== Small molecules in leaves of field-grown Guinea grass (Panicum maximum) under ambient conditions ==

Guinea grass (Panicum maximum, also called Megathyrsus maximus) is a C4 tropical forage grass. Plants were grown in irrigated field plots in southeastern Brazil during the dry winter season. These plots served as controls for an open-air warming and CO2-enrichment experiment. Youngest fully expanded leaves were frozen in liquid nitrogen within a minute of cutting, freeze-dried and extracted with methanol and water, and the extracts were profiled by GC-MS after derivatization.

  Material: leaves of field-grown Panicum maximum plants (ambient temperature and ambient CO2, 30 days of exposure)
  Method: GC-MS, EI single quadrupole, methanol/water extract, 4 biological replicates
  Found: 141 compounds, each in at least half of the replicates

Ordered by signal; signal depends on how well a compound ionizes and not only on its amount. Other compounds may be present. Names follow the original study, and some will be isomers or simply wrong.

molecule	found_in
Glucose	4/4
Sucrose	4/4
Fructose	4/4
Phosphoric acid	4/4
Galactosylglycerol	4/4
Digalactosylglycerol	4/4
Quinic acid	4/4
Neochlorogenic acid	4/4
Shikimic acid	4/4
Aconitic acid	4/4
Glyceric acid	4/4
Glycerol	4/4
Malic acid	4/4
Galactose	4/4
Glyoxylic acid	4/4
Palmitic acid	4/4
4-Aminobutyric acid	4/4
Alpha-linolenic acid or Gamma-linolenic acid	4/4
Glycine	4/4
Ribose	4/4
Inositol	4/4
Maltose	4/4
Linoleic acid	4/4
Ethanolamine	4/4
Alanine	4/4
Beta-Sitosterol	4/4
Citric acid	4/4
Pyroglutamic acid	4/4
Serine	4/4
Methyl phosphate	4/4
Threonic acid	4/4
Stearic acid	4/4
Phytol	4/4
Putrescine	4/4
Aspartic acid	4/4
Oxalic acid	4/4
Raffinose	4/4
Adenine	3/4
Isomaltose	4/4
Arabinose	4/4
4-Methylaminobutyric acid	4/4
Uridine	4/4
Dotriacontanol	3/4
Methyl galactoside	2/4
Mannitol	4/4
Succinic acid	4/4
Threonine	4/4
Campesterol	4/4
Methyl linolenate	2/4
Glutamic acid	4/4
Stigmasterol	4/4
MG 16:0	4/4
Methyl glucopyranoside	4/4
Threonic acid lactone	4/4
Alpha-Tocopherol	4/4
3-O-Coumaroylquinic acid	4/4
Cholesterol	4/4
Dehydroascorbic acid	4/4
Cryptochlorogenic acid	3/4
Melibiose	4/4
Caffeic acid	4/4
2-Methylmalic acid	4/4
N-Acetylglutamic acid	4/4
Lactic acid	4/4
Itaconic acid	4/4
Ethyl phosphate	4/4
Methyl linoleate	4/4
Inositol phosphate	4/4
Glycolic acid	4/4
N-Acetyllysine	3/4
Glucaric acid	4/4
Gentiobiose	2/4
Xylitol	4/4
Guanosine	4/4
Arabitol	4/4
Mannose	4/4
Valine	4/4
Xylopyranoside	2/4
Salicylic acid	4/4
Ribitol	4/4
p-Coumaric acid	4/4
Sedoheptulose	4/4
Maleic acid	2/4
Myristic acid	4/4
Methyl palmitate	2/4
Glycerol 3-phosphate	4/4
Benzyl glucopyranoside	4/4
Cellobiose	4/4
Glucosylglycerol	3/4
Lignoceric acid	4/4
Erythritol	4/4
Gluconic acid	4/4
N-Acetylglucosamine	4/4
Ferulic acid	4/4
Ascorbic acid	4/4
Leucine	4/4
Glyceraldehyde	4/4
Asparagine	2/4
Fumaric acid	4/4
Phenylalanine	4/4
Lysine	3/4
Isoleucine	4/4
Glucoheptulose	3/4
Xylose	4/4
Beta-Alanine	4/4
2-Oxoglutaric acid	4/4
Methylmaleic acid	2/4
Threitol	4/4
Pyruvic acid	4/4
Nicotinic acid	4/4
2,6-Dihydroxybenzoic acid	3/4
Vanillic acid	4/4
Triacontanol	4/4
Heptadecanoic acid	4/4
1,3-Diaminopropane	4/4
Gamma-Tocopherol	4/4
Lauric acid	4/4
Tyrosine	2/4
Hexacosanoic acid	3/4
Octacosanoic acid	3/4
Galactitol	2/4
Triacontanoic acid	3/4
Gulonic acid	4/4
Behenic acid	2/4
Pyrrole-2-carboxylic acid	3/4
Trehalose	4/4
Oleic acid	3/4
5-Hydroxymethylfurfural	4/4
Sinapic acid	4/4
Chlorogenic acid	2/4
Dodecanol	4/4
Pentadecanoic acid	2/4
Tetradecanol	2/4
Xylonic acid lactone	2/4
Urea	2/4
3-Hydroxy-6-methylpyridine	2/4
FA 9:0	4/4
Erythrose	3/4
Citraconic acid	2/4
Salicylic acid glucoside	2/4
Tetracosanol	2/4

Free sugars, led by glucose, sucrose and fructose, head the list. Next come galactosylglycerol and digalactosylglycerol, the glycerol-sugar backbones of chloroplast membrane galactolipids. Quinic, shikimic and neochlorogenic acids from the shikimate and phenylpropanoid pathways rank high, as does aconitic acid, which grasses are known to accumulate.